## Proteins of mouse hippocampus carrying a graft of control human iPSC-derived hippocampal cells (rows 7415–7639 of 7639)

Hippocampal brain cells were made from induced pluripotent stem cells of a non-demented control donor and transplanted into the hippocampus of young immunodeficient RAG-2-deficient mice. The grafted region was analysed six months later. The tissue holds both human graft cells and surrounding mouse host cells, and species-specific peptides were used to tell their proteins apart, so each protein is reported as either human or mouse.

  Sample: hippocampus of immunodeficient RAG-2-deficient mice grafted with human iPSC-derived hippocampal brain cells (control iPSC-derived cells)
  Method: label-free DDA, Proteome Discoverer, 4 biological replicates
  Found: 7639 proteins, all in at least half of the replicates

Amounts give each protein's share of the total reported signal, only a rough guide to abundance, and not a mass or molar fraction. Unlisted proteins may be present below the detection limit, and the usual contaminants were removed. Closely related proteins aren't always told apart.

| rank | gene | name | organism | amount (ppm) | found in |
| --- | --- | --- | --- | --- | --- |
| 7415 | HMGN2 | Non-histone chromosomal protein HMG-17 | Homo sapiens | 0.5 | 4/4 |
| 7416 | SCAPER | S phase cyclin A-associated protein in the endoplasmic reticulum | Homo sapiens | 0.5 | 4/4 |
| 7417 | MFN1 | Mitofusin-1 | Homo sapiens | 0.5 | 4/4 |
| 7418 | Yes1 | Tyrosine-protein kinase Yes | Mus musculus | 0.5 | 3/4 |
| 7419 | Iglon5 | IgLON family member 5 | Mus musculus | 0.49 | 2/4 |
| 7420 | HTRA1 | Serine protease HTRA1 | Homo sapiens | 0.49 | 4/4 |
| 7421 | Nolc1 | Nucleolar and coiled-body phosphoprotein 1 | Mus musculus | 0.49 | 3/4 |
| 7422 | H1-1 | Histone H1.1 | Homo sapiens | 0.49 | 3/4 |
| 7423 | DNAL1 | Dynein axonemal light chain 1 | Homo sapiens | 0.49 | 4/4 |
| 7424 | Dpp9 | Dipeptidyl peptidase 9 | Mus musculus | 0.49 | 4/4 |
| 7425 | Coa7 | Cytochrome c oxidase assembly factor 7 | Mus musculus | 0.49 | 4/4 |
| 7426 | Elp2 | Elongator complex protein 2 | Mus musculus | 0.49 | 3/4 |
| 7427 | Prrc2a | Protein PRRC2A | Mus musculus | 0.49 | 4/4 |
| 7428 | Mal | Myelin and lymphocyte protein | Mus musculus | 0.49 | 2/4 |
| 7429 | PDIA5 | Protein disulfide-isomerase A5 | Homo sapiens | 0.49 | 4/4 |
| 7430 | Crtac1 | Cartilage acidic protein 1 | Mus musculus | 0.49 | 4/4 |
| 7431 | Armc8 | Armadillo repeat-containing protein 8 | Mus musculus | 0.49 | 3/4 |
| 7432 | Xpo1 | Exportin-1 | Mus musculus | 0.49 | 4/4 |
| 7433 | Nudt9 | ADP-ribose pyrophosphatase, mitochondrial | Mus musculus | 0.48 | 4/4 |
| 7434 | FBXO30 | F-box only protein 30 | Homo sapiens | 0.48 | 4/4 |
| 7435 | Slc25a44 | Solute carrier family 25 member 44 | Mus musculus | 0.48 | 4/4 |
| 7436 | PBRM1 | Protein polybromo-1 | Homo sapiens | 0.48 | 4/4 |
| 7437 | Washc5 | WASH complex subunit 5 | Mus musculus | 0.48 | 3/4 |
| 7438 | Clmn | Calmin | Mus musculus | 0.48 | 4/4 |
| 7439 | Epb41l5 | Band 4.1-like protein 5 | Mus musculus | 0.48 | 4/4 |
| 7440 | Stub1 | E3 ubiquitin-protein ligase CHIP | Mus musculus | 0.48 | 4/4 |
| 7441 | Sgsm1 | Small G protein signaling modulator 1 | Mus musculus | 0.48 | 2/4 |
| 7442 | PDLIM4 | PDZ and LIM domain protein 4 | Homo sapiens | 0.48 | 3/4 |
| 7443 | Cdk18 | Cyclin-dependent kinase 18 | Mus musculus | 0.47 | 3/4 |
| 7444 | Cdh13 | Cadherin-13 | Mus musculus | 0.47 | 4/4 |
| 7445 | Tbl2 | Transducin beta-like protein 2 | Mus musculus | 0.47 | 2/4 |
| 7446 | NAA30 | N-alpha-acetyltransferase 30 | Homo sapiens | 0.47 | 4/4 |
| 7447 | Vps13a | Intermembrane lipid transfer protein VPS13A | Mus musculus | 0.47 | 4/4 |
| 7448 | Arfgap2 | ADP-ribosylation factor GTPase-activating protein 2 | Mus musculus | 0.47 | 3/4 |
| 7449 | Camsap1 | Calmodulin-regulated spectrin-associated protein 1 | Mus musculus | 0.47 | 4/4 |
| 7450 | Brcc3 | Lys-63-specific deubiquitinase BRCC36 | Mus musculus | 0.47 | 4/4 |
| 7451 | SERPINB8 | Serpin B8 | Homo sapiens | 0.47 | 3/4 |
| 7452 | Cdkl5 | Cyclin-dependent kinase-like 5 | Mus musculus | 0.47 | 3/4 |
| 7453 | Nptx2 | Neuronal pentraxin-2 | Mus musculus | 0.46 | 4/4 |
| 7454 | Clpb | Mitochondrial disaggregase | Mus musculus | 0.46 | 3/4 |
| 7455 | EPHB1 | Ephrin type-B receptor 1 | Homo sapiens | 0.46 | 3/4 |
| 7456 | Rab22a | Ras-related protein Rab-22A | Mus musculus | 0.46 | 3/4 |
| 7457 | Uggt1 | UDP-glucose:glycoprotein glucosyltransferase 1 | Mus musculus | 0.46 | 4/4 |
| 7458 | Uckl1 | Uridine-cytidine kinase-like 1 | Mus musculus | 0.46 | 4/4 |
| 7459 | Ttn | Titin | Mus musculus | 0.46 | 4/4 |
| 7460 | Retreg3 | Reticulophagy regulator 3 | Mus musculus | 0.46 | 2/4 |
| 7461 | Ogfrl1 | Opioid growth factor receptor-like protein 1 | Mus musculus | 0.46 | 3/4 |
| 7462 | NXPH3 | Neurexophilin-3 | Homo sapiens | 0.46 | 4/4 |
| 7463 | Vps16 | Vacuolar protein sorting-associated protein 16 homolog | Mus musculus | 0.45 | 4/4 |
| 7464 | SEC24D | Protein transport protein Sec24D | Homo sapiens | 0.45 | 3/4 |
| 7465 | Tp53bp1 | TP53-binding protein 1 | Mus musculus | 0.45 | 4/4 |
| 7466 | APIP | Methylthioribulose-1-phosphate dehydratase | Homo sapiens | 0.45 | 4/4 |
| 7467 | Mical3 | [F-actin]-monooxygenase MICAL3 | Mus musculus | 0.45 | 3/4 |
| 7468 | MTFP1 | Mitochondrial fission process protein 1 | Homo sapiens | 0.45 | 2/4 |
| 7469 | Ranbp2 | E3 SUMO-protein ligase RanBP2 | Mus musculus | 0.45 | 4/4 |
| 7470 | Ehbp1 | EH domain-binding protein 1 | Mus musculus | 0.45 | 3/4 |
| 7471 | Ppp6r1 | Serine/threonine-protein phosphatase 6 regulatory subunit 1 | Mus musculus | 0.45 | 4/4 |
| 7472 | Tpmt | Thiopurine S-methyltransferase | Mus musculus | 0.45 | 3/4 |
| 7473 | DENND4B | DENN domain-containing protein 4B | Homo sapiens | 0.44 | 4/4 |
| 7474 | Ptcd3 | Small ribosomal subunit protein mS39 | Mus musculus | 0.44 | 4/4 |
| 7475 | Nln | Neurolysin, mitochondrial | Mus musculus | 0.44 | 3/4 |
| 7476 | RIMS2 | Regulating synaptic membrane exocytosis protein 2 | Homo sapiens | 0.44 | 4/4 |
| 7477 | Wdr54 | WD repeat-containing protein 54 | Mus musculus | 0.44 | 2/4 |
| 7478 | GBP2 | Guanylate-binding protein 2 | Homo sapiens | 0.44 | 2/4 |
| 7479 | Q8VE95 | UPF0598 protein C8orf82 homolog | Mus musculus | 0.44 | 3/4 |
| 7480 | FKBP7 | Peptidyl-prolyl cis-trans isomerase FKBP7 | Homo sapiens | 0.43 | 4/4 |
| 7481 | Pomgnt2 | Protein O-linked-mannose beta-1,4-N-acetylglucosaminyltransferase 2 | Mus musculus | 0.43 | 3/4 |
| 7482 | Islr2 | Immunoglobulin superfamily containing leucine-rich repeat protein 2 | Mus musculus | 0.43 | 3/4 |
| 7483 | KIF3C | Kinesin-like protein KIF3C | Homo sapiens | 0.43 | 4/4 |
| 7484 | Acbd5 | Acyl-CoA-binding domain-containing protein 5 | Mus musculus | 0.43 | 3/4 |
| 7485 | SPEN | Msx2-interacting protein | Homo sapiens | 0.43 | 4/4 |
| 7486 | Pcbd2 | Pterin-4-alpha-carbinolamine dehydratase 2 | Mus musculus | 0.43 | 4/4 |
| 7487 | PPP1R1B | Protein phosphatase 1 regulatory subunit 1B | Homo sapiens | 0.42 | 4/4 |
| 7488 | RIGI | Antiviral innate immune response receptor RIG-I | Homo sapiens | 0.42 | 4/4 |
| 7489 | Pdpr | Pyruvate dehydrogenase phosphatase regulatory subunit, mitochondrial | Mus musculus | 0.42 | 2/4 |
| 7490 | Idi1 | Isopentenyl-diphosphate Delta-isomerase 1 | Mus musculus | 0.42 | 3/4 |
| 7491 | RO60 | RNA-binding protein Ro60 | Mus musculus | 0.42 | 3/4 |
| 7492 | RSF1 | Remodeling and spacing factor 1 | Homo sapiens | 0.42 | 4/4 |
| 7493 | Adprs | ADP-ribosylhydrolase ARH3 | Mus musculus | 0.42 | 2/4 |
| 7494 | Tbc1d8b | TBC1 domain family member 8B | Mus musculus | 0.42 | 4/4 |
| 7495 | ASS1 | Argininosuccinate synthase | Homo sapiens | 0.42 | 3/4 |
| 7496 | Dlg5 | Disks large homolog 5 | Mus musculus | 0.41 | 4/4 |
| 7497 | Afm | Afamin | Mus musculus | 0.41 | 4/4 |
| 7498 | Rabep1 | Rab GTPase-binding effector protein 1 | Mus musculus | 0.41 | 2/4 |
| 7499 | Pde12 | 2',5'-phosphodiesterase 12 | Mus musculus | 0.41 | 3/4 |
| 7500 | RtcA | RNA 3'-terminal phosphate cyclase | Mus musculus | 0.41 | 4/4 |
| 7501 | PAK4 | Serine/threonine-protein kinase PAK 4 | Homo sapiens | 0.41 | 4/4 |
| 7502 | Cd59a | CD59A glycoprotein | Mus musculus | 0.41 | 4/4 |
| 7503 | Dap3 | Small ribosomal subunit protein mS29 | Mus musculus | 0.41 | 4/4 |
| 7504 | Gys1 | Glycogen [starch] synthase, muscle | Mus musculus | 0.4 | 3/4 |
| 7505 | Ptpn1 | Tyrosine-protein phosphatase non-receptor type 1 | Mus musculus | 0.4 | 4/4 |
| 7506 | FBLN7 | Fibulin-7 | Homo sapiens | 0.4 | 3/4 |
| 7507 | ZNF346 | Zinc finger protein 346 | Homo sapiens | 0.4 | 4/4 |
| 7508 | SMARCAD1 | SWI/SNF-related matrix-associated actin-dependent regulator of chromatin subfamily A containing DEAD/H box 1 | Homo sapiens | 0.4 | 4/4 |
| 7509 | OXNAD1 | Oxidoreductase NAD-binding domain-containing protein 1 | Homo sapiens | 0.4 | 4/4 |
| 7510 | TCEA1 | Transcription elongation factor A protein 1 | Homo sapiens | 0.4 | 4/4 |
| 7511 | Atg2b | Autophagy-related protein 2 homolog B | Mus musculus | 0.39 | 4/4 |
| 7512 | KCTD8 | BTB/POZ domain-containing protein KCTD8 | Homo sapiens | 0.39 | 4/4 |
| 7513 | Ppp6r3 | Serine/threonine-protein phosphatase 6 regulatory subunit 3 | Mus musculus | 0.39 | 3/4 |
| 7514 | RASGRF2 | Ras-specific guanine nucleotide-releasing factor 2 | Homo sapiens | 0.39 | 3/4 |
| 7515 | MPZ | Myelin protein P0 | Homo sapiens | 0.39 | 4/4 |
| 7516 | Wipi2 | WD repeat domain phosphoinositide-interacting protein 2 | Mus musculus | 0.39 | 2/4 |
| 7517 | RGN | Regucalcin | Homo sapiens | 0.39 | 3/4 |
| 7518 | Man2c1 | Alpha-mannosidase 2C1 | Mus musculus | 0.38 | 4/4 |
| 7519 | Ckm | Creatine kinase M-type | Mus musculus | 0.38 | 4/4 |
| 7520 | P4HA2 | Prolyl 4-hydroxylase subunit alpha-2 | Homo sapiens | 0.38 | 3/4 |
| 7521 | Trappc12 | Trafficking protein particle complex subunit 12 | Mus musculus | 0.38 | 4/4 |
| 7522 | Zpr1 | Zinc finger protein ZPR1 | Mus musculus | 0.38 | 4/4 |
| 7523 | TAP2 | Antigen peptide transporter 2 | Homo sapiens | 0.38 | 3/4 |
| 7524 | Sorcs3 | VPS10 domain-containing receptor SorCS3 | Mus musculus | 0.38 | 3/4 |
| 7525 | Sash1 | SAM and SH3 domain-containing protein 1 | Mus musculus | 0.37 | 4/4 |
| 7526 | Ddhd2 | Triacylglycerol hydrolase DDHD2 | Mus musculus | 0.37 | 3/4 |
| 7527 | Vipas39 | Spermatogenesis-defective protein 39 homolog | Mus musculus | 0.37 | 3/4 |
| 7528 | Ddn | Dendrin | Mus musculus | 0.36 | 4/4 |
| 7529 | Yjefn3 | YjeF N-terminal domain-containing protein 3 | Mus musculus | 0.36 | 4/4 |
| 7530 | Ppp2r2b | Serine/threonine-protein phosphatase 2A 55 kDa regulatory subunit B beta isoform | Mus musculus | 0.36 | 4/4 |
| 7531 | PLEKHA5 | Pleckstrin homology domain-containing family A member 5 | Homo sapiens | 0.36 | 4/4 |
| 7532 | WBP2 | WW domain-binding protein 2 | Homo sapiens | 0.36 | 3/4 |
| 7533 | ZER1 | Protein zer-1 homolog | Homo sapiens | 0.36 | 4/4 |
| 7534 | PKP4 | Plakophilin-4 | Homo sapiens | 0.35 | 4/4 |
| 7535 | Rock1 | Rho-associated protein kinase 1 | Mus musculus | 0.35 | 4/4 |
| 7536 | Ncoa5 | Nuclear receptor coactivator 5 | Mus musculus | 0.35 | 2/4 |
| 7537 | Pigs | GPI-anchor transamidase component PIGS | Mus musculus | 0.34 | 4/4 |
| 7538 | Ilf3 | Interleukin enhancer-binding factor 3 | Mus musculus | 0.34 | 3/4 |
| 7539 | Castor2 | Cytosolic arginine sensor for mTORC1 subunit 2 | Mus musculus | 0.34 | 4/4 |
| 7540 | CACNA1B | Voltage-dependent N-type calcium channel subunit alpha-1B | Homo sapiens | 0.34 | 4/4 |
| 7541 | Hsp90ab1 | Heat shock protein HSP 90-beta | Mus musculus | 0.34 | 4/4 |
| 7542 | ECM1 | Extracellular matrix protein 1 | Homo sapiens | 0.34 | 4/4 |
| 7543 | Tbcc | Tubulin-specific chaperone C | Mus musculus | 0.34 | 2/4 |
| 7544 | Cbs | Cystathionine beta-synthase | Mus musculus | 0.34 | 2/4 |
| 7545 | Hnrnpd | Heterogeneous nuclear ribonucleoprotein D0 | Mus musculus | 0.34 | 2/4 |
| 7546 | ARHGEF17 | Rho guanine nucleotide exchange factor 17 | Homo sapiens | 0.34 | 4/4 |
| 7547 | Ttbk1 | Tau-tubulin kinase 1 | Mus musculus | 0.33 | 3/4 |
| 7548 | Mrps26 | Small ribosomal subunit protein mS26 | Mus musculus | 0.33 | 2/4 |
| 7549 | Erc1 | ELKS/Rab6-interacting/CAST family member 1 | Mus musculus | 0.33 | 4/4 |
| 7550 | Ccdc88a | Girdin | Mus musculus | 0.33 | 3/4 |
| 7551 | Rem2 | GTP-binding protein REM 2 | Mus musculus | 0.32 | 2/4 |
| 7552 | MTARC1 | Mitochondrial amidoxime-reducing component 1 | Homo sapiens | 0.32 | 4/4 |
| 7553 | Enpp2 | Autotaxin | Mus musculus | 0.32 | 2/4 |
| 7554 | Lifr | Leukemia inhibitory factor receptor | Mus musculus | 0.32 | 4/4 |
| 7555 | Sntb1 | Beta-1-syntrophin | Mus musculus | 0.32 | 2/4 |
| 7556 | SPINT1 | Kunitz-type protease inhibitor 1 | Homo sapiens | 0.31 | 3/4 |
| 7557 | Ccdc127 | Coiled-coil domain-containing protein 127 | Mus musculus | 0.31 | 2/4 |
| 7558 | Lrrc4c | Leucine-rich repeat-containing protein 4C | Mus musculus | 0.31 | 3/4 |
| 7559 | Ndufaf1 | Complex I intermediate-associated protein 30, mitochondrial | Mus musculus | 0.31 | 4/4 |
| 7560 | Slc39a6 | Zinc transporter ZIP6 | Mus musculus | 0.31 | 4/4 |
| 7561 | Pkn3 | Serine/threonine-protein kinase N3 | Mus musculus | 0.31 | 2/4 |
| 7562 | Galnt16 | Polypeptide N-acetylgalactosaminyltransferase 16 | Mus musculus | 0.31 | 2/4 |
| 7563 | GRIA4 | Glutamate receptor 4 | Homo sapiens | 0.31 | 2/4 |
| 7564 | Lrrtm3 | Leucine-rich repeat transmembrane neuronal protein 3 | Mus musculus | 0.31 | 4/4 |
| 7565 | Dnajb5 | DnaJ homolog subfamily B member 5 | Mus musculus | 0.3 | 2/4 |
| 7566 | AIG1 | Androgen-induced gene 1 protein | Homo sapiens | 0.3 | 4/4 |
| 7567 | SOWAHC | Ankyrin repeat domain-containing protein SOWAHC | Homo sapiens | 0.3 | 4/4 |
| 7568 | Kif2a | Kinesin-like protein KIF2A | Mus musculus | 0.3 | 2/4 |
| 7569 | FIBCD1 | Fibrinogen C domain-containing protein 1 | Homo sapiens | 0.3 | 4/4 |
| 7570 | Dmwd | Dystrophia myotonica WD repeat-containing protein | Mus musculus | 0.3 | 2/4 |
| 7571 | Ralgapb | Ral GTPase-activating protein subunit beta | Mus musculus | 0.29 | 3/4 |
| 7572 | UTRN | Utrophin | Homo sapiens | 0.29 | 2/4 |
| 7573 | Sub1 | Activated RNA polymerase II transcriptional coactivator p15 | Mus musculus | 0.29 | 3/4 |
| 7574 | Creld1 | Protein disulfide isomerase Creld1 | Mus musculus | 0.29 | 4/4 |
| 7575 | Mrpl4 | Large ribosomal subunit protein uL4m | Mus musculus | 0.28 | 4/4 |
| 7576 | AFG1L | AFG1-like ATPase | Homo sapiens | 0.28 | 4/4 |
| 7577 | DDX19B | ATP-dependent RNA helicase DDX19B | Homo sapiens | 0.28 | 4/4 |
| 7578 | Slc25a51 | Mitochondrial nicotinamide adenine dinucleotide transporter SLC25A51 | Mus musculus | 0.28 | 2/4 |
| 7579 | PRPH | Peripherin | Homo sapiens | 0.28 | 2/4 |
| 7580 | Bckdhb | 2-oxoisovalerate dehydrogenase subunit beta, mitochondrial | Mus musculus | 0.27 | 2/4 |
| 7581 | GAD1 | Glutamate decarboxylase 1 | Homo sapiens | 0.26 | 3/4 |
| 7582 | METTL13 | eEF1A lysine and N-terminal methyltransferase | Homo sapiens | 0.26 | 4/4 |
| 7583 | Ecpas | Proteasome adapter and scaffold protein ECM29 | Mus musculus | 0.26 | 2/4 |
| 7584 | MT-CYB | Cytochrome b | Homo sapiens | 0.26 | 3/4 |
| 7585 | Scube1 | Signal peptide, CUB and EGF-like domain-containing protein 1 | Mus musculus | 0.25 | 4/4 |
| 7586 | Adgrg1 | Adhesion G-protein coupled receptor G1 | Mus musculus | 0.25 | 2/4 |
| 7587 | Sugp2 | SURP and G-patch domain-containing protein 2 | Mus musculus | 0.25 | 2/4 |
| 7588 | Paip1 | Polyadenylate-binding protein-interacting protein 1 | Mus musculus | 0.25 | 2/4 |
| 7589 | ENTPD3 | Ectonucleoside triphosphate diphosphohydrolase 3 | Homo sapiens | 0.25 | 2/4 |
| 7590 | Atg16l1 | Autophagy-related protein 16-1 | Mus musculus | 0.25 | 2/4 |
| 7591 | Hdgfl2 | Hepatoma-derived growth factor-related protein 2 | Mus musculus | 0.24 | 4/4 |
| 7592 | MT1E | Metallothionein-1E | Homo sapiens | 0.24 | 2/4 |
| 7593 | Myl6b | Myosin light chain 6B | Mus musculus | 0.24 | 4/4 |
| 7594 | F13a1 | Coagulation factor XIII A chain | Mus musculus | 0.24 | 2/4 |
| 7595 | Vps26c | Vacuolar protein sorting-associated protein 26C | Mus musculus | 0.24 | 2/4 |
| 7596 | Krt8 | Keratin, type II cytoskeletal 8 | Mus musculus | 0.24 | 2/4 |
| 7597 | Larp1 | La-related protein 1 | Mus musculus | 0.24 | 3/4 |
| 7598 | Stk38l | Serine/threonine-protein kinase 38-like | Mus musculus | 0.24 | 2/4 |
| 7599 | Tmem38a | Trimeric intracellular cation channel type A | Mus musculus | 0.24 | 4/4 |
| 7600 | CCN3 | CCN family member 3 | Homo sapiens | 0.24 | 2/4 |
| 7601 | Cog7 | Conserved oligomeric Golgi complex subunit 7 | Mus musculus | 0.23 | 4/4 |
| 7602 | Xrn2 | 5'-3' exoribonuclease 2 | Mus musculus | 0.23 | 2/4 |
| 7603 | Kiaa1549 | UPF0606 protein KIAA1549 | Mus musculus | 0.22 | 2/4 |
| 7604 | GOLGB1 | Golgin subfamily B member 1 | Homo sapiens | 0.22 | 2/4 |
| 7605 | Psme2 | Proteasome activator complex subunit 2 | Mus musculus | 0.21 | 2/4 |
| 7606 | SBSPON | Somatomedin-B and thrombospondin type-1 domain-containing protein | Homo sapiens | 0.21 | 2/4 |
| 7607 | Dkc1 | H/ACA ribonucleoprotein complex subunit DKC1 | Mus musculus | 0.21 | 2/4 |
| 7608 | Vps26b | Vacuolar protein sorting-associated protein 26B | Mus musculus | 0.21 | 2/4 |
| 7609 | Rap2a | Ras-related protein Rap-2a | Mus musculus | 0.21 | 2/4 |
| 7610 | Lpgat1 | Acyl-CoA:lysophosphatidylglycerol acyltransferase 1 | Mus musculus | 0.21 | 2/4 |
| 7611 | Pdxdc1 | Pyridoxal-dependent decarboxylase domain-containing protein 1 | Mus musculus | 0.21 | 2/4 |
| 7612 | H2-K1 | H-2 class I histocompatibility antigen, K-B alpha chain | Mus musculus | 0.2 | 4/4 |
| 7613 | Arhgef12 | Rho guanine nucleotide exchange factor 12 | Mus musculus | 0.2 | 2/4 |
| 7614 | Os9 | Protein OS-9 | Mus musculus | 0.2 | 2/4 |
| 7615 | PNCK | Calcium/calmodulin-dependent protein kinase type 1B | Homo sapiens | 0.19 | 2/4 |
| 7616 | TMEM121B | Transmembrane protein 121B | Homo sapiens | 0.19 | 2/4 |
| 7617 | Rbm14 | RNA-binding protein 14 | Mus musculus | 0.19 | 2/4 |
| 7618 | Ogn | Mimecan | Mus musculus | 0.18 | 2/4 |
| 7619 | Ubr1 | E3 ubiquitin-protein ligase UBR1 | Mus musculus | 0.18 | 2/4 |
| 7620 | Cpq | Carboxypeptidase Q | Mus musculus | 0.18 | 2/4 |
| 7621 | Rabgef1 | Rab5 GDP/GTP exchange factor | Mus musculus | 0.17 | 2/4 |
| 7622 | Aldh1a2 | Retinal dehydrogenase 2 | Mus musculus | 0.17 | 2/4 |
| 7623 | BLM | RecQ-like DNA helicase BLM | Homo sapiens | 0.17 | 2/4 |
| 7624 | Papss2 | Bifunctional 3'-phosphoadenosine 5'-phosphosulfate synthase 2 | Mus musculus | 0.17 | 2/4 |
| 7625 | Zfyve1 | Zinc finger FYVE domain-containing protein 1 | Mus musculus | 0.16 | 2/4 |
| 7626 | Diaph1 | Protein diaphanous homolog 1 | Mus musculus | 0.16 | 2/4 |
| 7627 | DPYS | Dihydropyrimidinase | Homo sapiens | 0.16 | 2/4 |
| 7628 | AKAP9 | A-kinase anchor protein 9 | Homo sapiens | 0.15 | 2/4 |
| 7629 | RALGPS1 | Ras-specific guanine nucleotide-releasing factor RalGPS1 | Homo sapiens | 0.14 | 2/4 |
| 7630 | Acvr2a | Activin receptor type-2A | Mus musculus | 0.14 | 2/4 |
| 7631 | NTNG1 | Netrin-G1 | Homo sapiens | 0.13 | 2/4 |
| 7632 | Spcs2 | Signal peptidase complex subunit 2 | Mus musculus | 0.11 | 2/4 |
| 7633 | Hax1 | HCLS1-associated protein X-1 | Mus musculus | 0.1 | 4/4 |
| 7634 | Tmsb10 | Thymosin beta-10 | Mus musculus | 0.1 | 2/4 |
| 7635 | Col6a6 | Collagen alpha-6(VI) chain | Mus musculus | 0.099 | 2/4 |
| 7636 | S100a9 | Protein S100-A9 | Mus musculus | 0.086 | 3/4 |
| 7637 | Cracd | Capping protein-inhibiting regulator of actin dynamics | Mus musculus | 0.078 | 2/4 |
| 7638 | Hacd2 | Very-long-chain (3R)-3-hydroxyacyl-CoA dehydratase 2 | Mus musculus | 0.076 | 3/4 |
| 7639 | Atp6v0b | V-type proton ATPase 21 kDa proteolipid subunit c'' | Mus musculus | 0.046 | 3/4 |